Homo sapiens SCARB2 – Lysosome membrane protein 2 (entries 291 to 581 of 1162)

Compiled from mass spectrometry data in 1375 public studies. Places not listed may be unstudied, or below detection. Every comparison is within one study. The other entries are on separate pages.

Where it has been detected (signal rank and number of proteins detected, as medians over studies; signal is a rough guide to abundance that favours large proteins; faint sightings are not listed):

  induced neurons | rank 1100 of 5900 (5 studies, 360 to 1200)
  PNT1A cells | rank 1000 of 5300 (1 study)
  infrarenal aorta | rank 680 of 2300 (1 study)
  colorectal cancer organoids | rank 1100 of 6200 (3 studies, 640 to 1500)
  bronchial epithelial cells | rank 970 of 4600 (2 studies, 740 to 1200)
  skin fibroblasts | rank 900 of 3900 (10 studies, middle half 250 to 1100)
  trophectoderm stem cells | rank 790 of 3000 (1 study)
  intracellular in epithelial cells (Pseudomonas aeruginosa with Homo sapiens) | rank 930 of 4200 (1 study)
  high-grade glioma | rank 840 of 3500 (2 studies, 730 to 950)
  right atrial appendage | rank 900 of 3900 (1 study)
  fibroblasts (Homo sapiens with Human betaherpesvirus 5) | rank 1200 of 6900 (1 study)
  BLM cells | rank 1300 of 7700 (1 study)
  CaOV3 cells | rank 1000 of 5000 (1 study)
  HepaRG cells | rank 680 of 2200 (3 studies, 680 to 940)
  UPMM3 cells | rank 830 of 3200 (1 study)
  BJ fibroblasts | rank 730 of 2500 (1 study)
  breast tumor | rank 890 of 3700 (8 studies, middle half 680 to 1200)
  tumor pericytes | rank 1100 of 5600 (1 study)
  neuroblastoma cells | rank 910 of 3800 (1 study)
  ovary | rank 890 of 3600 (2 studies, 850 to 930)
  RH36 cells | rank 970 of 4300 (1 study)
  QBI-293 cells | rank 1200 of 7000 (1 study)
  pancreatic stroma | rank 660 of 2000 (1 study)
  UPMD2 cells | rank 840 of 3200 (1 study)
  differentiated SH-SY5Y cells | rank 540 of 1300 (1 study)
  visceral adipose tissue | rank 720 of 2400 (2 studies, 590 to 860)
  medulloblastoma tumor | rank 1400 of 8300 (1 study)
  osteosarcoma cells | rank 1300 of 7100 (1 study)
  NCI-H292 cells | rank 680 of 2000 (1 study)
  craniopharyngioma | rank 900 of 3600 (1 study)
  diffuse intrinsic pontine glioma cells | rank 770 of 2600 (1 study)
  HFE145 cells | rank 740 of 2400 (1 study)
  OMM2.5 cells | rank 880 of 3400 (1 study)
  patient-derived glioblastoma cells | rank 970 of 4100 (1 study)
  OECM-1 cells | rank 1200 of 6700 (1 study)
  nasal mucosa | rank 960 of 4000 (1 study)
  gastric cancer cell lines | rank 1300 of 7500 (1 study)
  cervical squamous cell carcinoma cells | rank 1200 of 6300 (1 study)
  germinal vesicle oocytes | rank 1200 of 6000 (1 study)
  GP2d cells | rank 1200 of 6200 (1 study)
  muscle-tendon tissue | rank 840 of 3000 (1 study)
  SK-N-BE(2) cells | rank 1300 of 6600 (2 studies, 1200 to 1300)
  hTERT RPE-1 cells | rank 1300 of 7100 (3 studies, 1100 to 1600)
  aortic valve | rank 960 of 3800 (1 study)
  MRC-5 cells | rank 760 of 2400 (2 studies, 370 to 1200)
  2-cell embryo | rank 1200 of 6100 (1 study)
  HFFF2 cells (Homo sapiens with Human betaherpesvirus 5) | rank 1300 of 6800 (1 study)
  SU-DIPGXIII cells | rank 800 of 2600 (1 study)
  cultured cancer cells | rank 1400 of 8300 (1 study)
  prefrontal cortex | rank 1100 of 5000 (2 studies, 840 to 1400)
  melanoma tumor | rank 820 of 2700 (1 study)
  PeTa cells | rank 950 of 3700 (1 study)
  entorhinal cortex | rank 1100 of 4800 (1 study)
  pancreas | rank 950 of 3600 (6 studies, 440 to 3100)
  colon | rank 1100 of 4300 (8 studies, middle half 870 to 1200)
  stem cell-derived cerebral organoids | rank 1200 of 5600 (1 study)
  intestinal organoids | rank 550 of 1200 (2 studies, 430 to 680)
  epidermis | rank 770 of 2300 (3 studies, 300 to 880)
  MO3.13 cells | rank 790 of 2400 (2 studies, 76 to 1500)
  pluripotent stem cell-derived neurons | rank 1000 of 4100 (1 study)
  meninges | rank 850 of 2800 (2 studies, 820 to 880)
  circulating osteoprogenitor cells | rank 870 of 2900 (1 study)
  LS174T cells | rank 1100 of 4700 (2 studies, 660 to 1600)
  iPSC-derived skeletal muscle cells | rank 560 of 1200 (1 study)
  ovarian tumor | rank 1400 of 7300 (3 studies, 910 to 1500)
  N/TERT keratinocytes | rank 1100 of 4700 (1 study)
  2102Ep cells | rank 940 of 3200 (1 study)
  RPTEC/TERT1 cells | rank 1100 of 4000 (1 study)
  EA.hy926 cells | rank 1500 of 7900 (2 studies, 1400 to 1600)
  MFM223 and MDA-MB-231 cells | rank 1400 of 6900 (1 study)
  SK-N-BE(2)-C cells | rank 1100 of 4700 (1 study)
  SK-MEL-2 cells | rank 1400 of 6600 (1 study)
  Caco-2 cells (Homo sapiens with Severe acute respiratory syndrome coronavirus 2) | rank 1200 of 5100 (4 studies, 950 to 2500)
  Caco-2 cells | rank 1200 of 4900 (6 studies, 550 to 3000)
  SK-MEL-239 cells | rank 1200 of 4700 (1 study)
  placental villi (Homo sapiens with Zika virus) | rank 960 of 3200 (1 study)
  right ventricle myocardium | rank 870 of 2600 (1 study)
  CA1 region of hippocampus | rank 1200 of 5300 (1 study)
  PC-3 cells | rank 1300 of 5800 (10 studies, middle half 1000 to 1500)
  vertebral bone marrow | rank 470 of 760 (1 study)
  1BR3-hTERT cells | rank 1500 of 7400 (1 study)
  HFFF-TERT fibroblasts (Homo sapiens with Vaccinia virus) | rank 1400 of 6900 (2 studies, 1400 to 1500)
  colorectal tumor | rank 1100 of 4000 (5 studies, 830 to 2800)
  Huh7 xenograft tumor (Homo sapiens with Mus musculus) | rank 1100 of 4400 (1 study)
  oocytes | rank 750 of 1900 (1 study)
  pancreatic tumor stroma | rank 760 of 1900 (1 study)
  OV81.2 cells | rank 1500 of 7200 (1 study)
  LUHMES cells | rank 1200 of 4700 (2 studies, 800 to 1600)
  femoral artery | rank 1100 of 3600 (1 study)
  BT-474 cells | rank 1300 of 5800 (4 studies, 520 to 2100)
  retina | rank 1100 of 4100 (2 studies, 1100 to 1200)
  Huh-7 Lunet cells | rank 910 of 2700 (1 study)
  kidney cortex | rank 1200 of 4600 (2 studies, 1100 to 1300)
  cartilage | rank 440 of 620 (1 study)
  Flp-In T-REx 293 cells | rank 1600 of 8300 (1 study)
  A549-hACE2 cells | rank 1400 of 6700 (1 study)
  HEK293 Flp-In cells | rank 1600 of 8400 (1 study)
  MUTZ-3 cells | rank 1100 of 4200 (1 study)
  endothelial cells | rank 1200 of 4300 (1 study)
  alveoli | rank 660 of 1400 (1 study)
  NBL-S cells | rank 1100 of 3900 (1 study)
  A549-ACE2 cells | rank 1300 of 5700 (3 studies, 1100 to 2100)
  dental pulp | rank 520 of 870 (1 study)
  blastocyst | rank 1300 of 5800 (1 study)
  iPSC-derived myoblasts | rank 1300 of 5700 (1 study)
  pheochromocytoma cells | rank 1100 of 3600 (1 study)
  intestine | rank 870 of 2400 (2 studies, 720 to 1000)
  placental villi | rank 1000 of 3200 (1 study)
  LS180 cells | rank 1900 of 11000 (1 study)
  MCF10A cells | rank 1300 of 5600 (9 studies, middle half 1300 to 1700)
  HEK293A cells | rank 1200 of 4400 (1 study)
  white matter | rank 910 of 2600 (5 studies, 460 to 2000)
  A549-hACE2 cells (Homo sapiens with Severe acute respiratory syndrome coronavirus 2) | rank 1500 of 6700 (1 study)
  skin | rank 970 of 2900 (11 studies, middle half 680 to 1100)
  pelvis | rank 1300 of 5400 (1 study)
  WaGa cells (Homo sapiens with Merkel cell polyomavirus) | rank 1200 of 4200 (1 study)
  HFFF-TERT fibroblasts | rank 1500 of 6900 (2 studies)
  NLF cells | rank 1100 of 3600 (1 study)
  liver microtissues | rank 660 of 1300 (1 study)
  kidney | rank 1100 of 3600 (6 studies, 340 to 1600)
  BEAS-2B cells | rank 910 of 2500 (3 studies, 440 to 1100)
  HT-1080 cells | rank 1300 of 5000 (5 studies, 510 to 2000)
  Mast97 cells | rank 1700 of 8700 (1 study)
  OMM2.3 cells | rank 1000 of 3300 (1 study)
  CHLA-266 cells | rank 960 of 2700 (1 study)
  SW1463 cells | rank 1700 of 8600 (1 study)
  SK-N-SH cells (Homo sapiens with Severe acute respiratory syndrome coronavirus 2) | rank 1300 of 4600 (1 study)
  chorionic villi | rank 620 of 1100 (2 studies, 350 to 900)
  ovarian carcinoma | rank 1200 of 4400 (1 study)
  MM.1S cells | rank 1400 of 5600 (8 studies, middle half 860 to 2100)
  brain | rank 1200 of 4500 (4 studies, 390 to 1800)
  AsPC-1 cells | rank 1400 of 5300 (2 studies, 950 to 1800)
  NCI-H1568 cells | rank 1600 of 7200 (1 study)
  HLE-B3 cells | rank 1300 of 4600 (1 study)
  SK-HEP-1 cells | rank 1100 of 3600 (1 study)
  H226 cells | rank 1100 of 3100 (1 study)
  sweat | rank 570 of 920 (2 studies, 570 to 580)
  H292 cells | rank 780 of 1700 (1 study)
  interventricular septum | rank 1400 of 5400 (1 study)
  NCI-H1650 cells | rank 1100 of 3300 (1 study)
  iPSC-derived podocytes | rank 1100 of 3400 (1 study)
  cerebral cortex | rank 1400 of 5500 (5 studies, 750 to 1900)
  HMy2.C1R cells | rank 1700 of 7700 (1 study)
  ileum | rank 1100 of 3500 (1 study)
  HCA2 fibroblasts | rank 850 of 2000 (1 study)
  KCNR cells | rank 1800 of 8700 (1 study)
  HPNE cells | rank 1400 of 4900 (1 study)
  SW1710 cells | rank 970 of 2500 (1 study)
  A-498 cells | rank 1400 of 5300 (2 studies, 1300 to 1500)
  MDA-MB-435 cells | rank 870 of 2000 (1 study)
  PEO1 cells | rank 1500 of 6300 (1 study)
  jejunal enterocytes | rank 1500 of 6200 (1 study)
  jejunal mucosa | rank 1600 of 6400 (1 study)
  SK-N-BE(2) cells (Homo sapiens with Human alphaherpesvirus 3) | rank 1500 of 5600 (1 study)
  SNU-C5 cells (Homo sapiens with Escherichia coli) | rank 1900 of 9100 (1 study)
  A549 cells | rank 1500 of 6300 (26 studies, middle half 1200 to 2100)
  colon mucosa | rank 1200 of 3700 (4 studies, 1000 to 1400)
  GAMG cells | rank 1600 of 7000 (2 studies, 530 to 2700)
  prostate cancer cells | rank 1600 of 7100 (3 studies, 630 to 1800)
  1411H cells | rank 890 of 2100 (1 study)
  SK-N-SH cells | rank 1100 of 3300 (1 study)
  A549-ACE2 cells (Homo sapiens with Severe acute respiratory syndrome coronavirus 2) | rank 1500 of 5700 (3 studies, 1100 to 2000)
  Ishikawa cells | rank 1400 of 5400 (2 studies, 870 to 2000)
  skin organoid epidermis | rank 1700 of 7100 (1 study)
  frontal cortex | rank 1200 of 3900 (4 studies, 980 to 1500)
  monocytes (Homo sapiens with Zika virus) | rank 1100 of 2800 (1 study)
  left ventricle | rank 1400 of 5000 (5 studies, 1100 to 1600)
  cancer cell lines | rank 1600 of 6600 (1 study)
  tubulointerstitium | rank 720 of 1300 (1 study)
  NCI-H838 cells | rank 1100 of 3100 (1 study)
  meibomian gland carcinoma cells | rank 1200 of 3800 (1 study)
  SNU-C5 cells | rank 1800 of 8000 (1 study)
  iPSC-derived neurons | rank 1700 of 6800 (6 studies, 410 to 2400)
  iPSC-derived cardiac cells | rank 1700 of 6800 (1 study)
  head and neck squamous cell carcinoma tumor | rank 1900 of 9200 (1 study)
  testis | rank 1300 of 3900 (2 studies, 840 to 1700)
  293T cells (Homo sapiens with Severe acute respiratory syndrome coronavirus 2) | rank 1800 of 7600 (1 study)
  peripheral blood leukemia cells | rank 1500 of 5600 (3 studies, 1400 to 2100)
  colon organoids | rank 1200 of 3300 (3 studies, 580 to 1600)
  adipose tissue mast cells | rank 1100 of 3000 (1 study)
  spleen | rank 1200 of 3200 (1 study)
  DLD-1 cells | rank 1400 of 4600 (7 studies, 980 to 1900)
  perirhinal cortex | rank 1400 of 4900 (1 study)
  ileal surface epithelium | rank 670 of 1100 (1 study)
  22Rv1 cells | rank 1500 of 5100 (8 studies, middle half 1200 to 1800)
  UPMM2 cells | rank 1100 of 3000 (1 study)
  H4 neuroglioma cells | rank 1200 of 3500 (1 study)
  A549 cells (Homo sapiens with Influenza A virus) | rank 1700 of 7100 (4 studies, 570 to 2700)
  neural progenitor cells | rank 1300 of 4000 (6 studies, 660 to 3300)
  Ewing sarcoma xenograft tumors (Homo sapiens with Mus musculus) | rank 1600 of 5600 (1 study)
  CHME3 cells | rank 1300 of 3800 (1 study)
  JHOC-5 cells | rank 1700 of 6900 (2 studies, 1200 to 2200)
  carotid artery | rank 980 of 2200 (1 study)
  heart left ventricle | rank 1400 of 4300 (4 studies, 1100 to 1700)
  sonicate fluid | rank 1100 of 2700 (1 study)
  kidney tubulointerstitium | rank 1700 of 6800 (1 study)
  trigeminal ganglion | rank 1000 of 2300 (1 study)
  skin mast cells | rank 1200 of 2900 (1 study)
  dental pulp stem cells | rank 1400 of 4400 (1 study)
  fibroblasts (Homo sapiens with human cytomegalovirus) | rank 1700 of 6600 (1 study)
  mature monocyte-derived dendritic cells (Homo sapiens with human herpesvirus 2) | rank 1300 of 3800 (1 study)
  subcutaneous adipose tissue | rank 1300 of 3900 (3 studies, 720 to 1600)
  monocyte-derived mature dendritic cells (Homo sapiens with Human alphaherpesvirus 2) | rank 1300 of 3900 (1 study)
  pancreatic ductal adenocarcinoma xenograft (Homo sapiens with Mus musculus) | rank 1100 of 2800 (1 study)
  OKF6/TERT1 cells | rank 1400 of 4100 (1 study)
  OVCAR-3 cells | rank 2000 of 8700 (2 studies, 1600 to 2400)
  HT-29 cells | rank 1800 of 7100 (6 studies, 860 to 4100)
  A2780 cells | rank 1900 of 7300 (3 studies, 1500 to 4400)
  OVSAHO cells | rank 1500 of 5000 (1 study)
  293T cells | rank 1600 of 5400 (2 studies, 1400 to 1800)
  HPAF-II cells | rank 1100 of 2700 (3 studies, 1100 to 1300)
  ocular surface | rank 880 of 1600 (1 study)
  gastric tumor stroma | rank 860 of 1500 (1 study)
  hippocampus | rank 1400 of 4200 (3 studies, 1300 to 2700)
  intermediate monocytes | rank 1400 of 4100 (1 study)
  left ventricle myocardium | rank 1200 of 2700 (2 studies, 780 to 1500)
  mobilized peripheral blood CD34+ cells | rank 2000 of 8300 (1 study)
  SeAx cells | rank 1300 of 3500 (1 study)
  CD34+ bone marrow cells | rank 1400 of 4100 (1 study)
  NUGC-4 cells | rank 1100 of 2300 (1 study)
  leukemic stem/progenitor cells | rank 2000 of 7800 (1 study)
  ABC-1 cells | rank 1300 of 3300 (1 study)
  keratinocytes | rank 1400 of 4100 (6 studies, 1200 to 2100)
  LPS141 cells | rank 1800 of 6600 (1 study)
  Capan-2 cells | rank 1100 of 2400 (3 studies, 930 to 1600)
  SW480 cells | rank 1900 of 6900 (7 studies, 920 to 3300)
  SK-N-SH cells (Homo sapiens with Japanese encephalitis virus) | rank 1300 of 3200 (1 study)
  SF188 cells | rank 1200 of 2800 (1 study)
  bladder cancer cell lines | rank 1600 of 4900 (1 study)
  heart | rank 1200 of 2800 (5 studies, 910 to 1300)
  SK-N-SH cells (Homo sapiens with West Nile virus) | rank 1300 of 3200 (1 study)
  urothelial tumor cells | rank 1400 of 3700 (1 study)
  786-O cells | rank 1000 of 1900 (2 studies, 970 to 1000)
  RCC4 cells | rank 1800 of 6300 (1 study)
  BT-20 cells | rank 1800 of 6000 (2 studies, 1600 to 2000)
  HEK293 cells | rank 1800 of 6000 (44 studies, middle half 1400 to 2100)
  olfactory bulb | rank 1300 of 3000 (2 studies, 720 to 1800)
  MCF-7 cells | rank 1600 of 4600 (28 studies, middle half 1200 to 1800)
  THP-1 cells | rank 1600 of 4400 (15 studies, middle half 930 to 2200)
  HepAD38 cells | rank 1600 of 4400 (1 study)
  ventricular zone | rank 1200 of 2600 (1 study)
  brainstem organoids | rank 1300 of 3000 (1 study)
  sperm | rank 1700 of 5000 (3 studies, 1700 to 2000)
  H1944 cells | rank 1200 of 2700 (1 study)
  AC16 cells | rank 1900 of 6500 (2 studies)
  HFFF-TERT fibroblasts (Homo sapiens with human cytomegalovirus) | rank 1800 of 5800 (1 study)
  MelJuSo cells | rank 1700 of 5000 (2 studies, 1400 to 2000)
  PSN1 cells | rank 2300 of 8900 (1 study)
  OVCAR-8 cells | rank 1900 of 6300 (2 studies, 1000 to 2800)
  NCI-H1975 cells | rank 1800 of 5500 (2 studies, 1400 to 2200)
  MKN45 cells | rank 1200 of 2400 (1 study)
  HFFF-TERT fibroblasts (Homo sapiens with Human betaherpesvirus 5) | rank 2000 of 7000 (2 studies, 1900 to 2100)
  monocytes | rank 1300 of 2900 (4 studies, 930 to 2200)
  MDA-MB-415 cells | rank 1500 of 4000 (1 study)
  skeletal muscle fibers | rank 990 of 1700 (4 studies, 660 to 1100)
  HPAC cells | rank 1200 of 2400 (3 studies, 1000 to 1300)
  SW1990 cells | rank 2000 of 7000 (1 study)
  renal proximal tubular epithelial cells (Homo sapiens with BK polyomavirus) | rank 2100 of 7500 (1 study)
  KM12 cells | rank 1800 of 5500 (2 studies, 670 to 2900)
  tumor | rank 1900 of 6200 (1 study)
  H1299 cells | rank 2100 of 7300 (3 studies, 1500 to 2700)
  prostate tumor xenograft | rank 950 of 1500 (1 study)
  IGROV1 cells | rank 1800 of 5200 (1 study)
  DU145 cells | rank 1900 of 6200 (2 studies, 1700 to 2100)
  dermal microvascular endothelial cells | rank 2000 of 6700 (2 studies, 1500 to 2500)
  HMEC-1 cells | rank 1400 of 3300 (1 study)
  A375 cells | rank 1900 of 6000 (13 studies, middle half 1400 to 2200)
  cerebellum | rank 1500 of 3700 (5 studies, 800 to 1900)
  Huh7 cells (Homo sapiens with Severe acute respiratory syndrome coronavirus 2) | rank 1900 of 5900 (2 studies, 910 to 2900)
  RD cells (Homo sapiens with Enterovirus A71) | rank 1300 of 2600 (1 study)
  HEK293T cells | rank 1900 of 5600 (38 studies, middle half 1400 to 2400)
  left atrium | rank 1800 of 5300 (1 study)
  monocyte-derived mature dendritic cells | rank 1500 of 3900 (1 study)
  LM3 cells | rank 1800 of 5300 (1 study)
  A375R cells | rank 1900 of 5600 (1 study)
  Caki-1 cells | rank 1200 of 2200 (1 study)
  renal proximal tubular epithelial cells | rank 2200 of 7500 (1 study)
  T24 cells | rank 1700 of 4400 (4 studies, 1300 to 2200)
  kidney tubules | rank 1800 of 5000 (1 study)
  BT12 cells | rank 1200 of 2400 (1 study)
  LP-1 cells | rank 2300 of 8100 (1 study)
  HepG2 cells | rank 2000 of 6000 (20 studies, middle half 1400 to 2600)
  urine | rank 1200 of 2200 (5 studies, 500 to 1400)
  fibroblasts (Homo sapiens with Murine respirovirus) | rank 2200 of 7300 (1 study)
  MDA-MB-468 cells | rank 1900 of 5600 (5 studies, 1600 to 3000)
  epidermis of skin equivalent | rank 1600 of 3700 (1 study)
  BJ-5ta cells | rank 2100 of 6400 (1 study)
  CFPAC-1 cells | rank 1200 of 2300 (1 study)
  peripheral blood leukocytes | rank 1700 of 4100 (1 study)
  SCaBER cells | rank 1900 of 5400 (1 study)
  OE33 cells | rank 1800 of 4600 (2 studies, 1700 to 1800)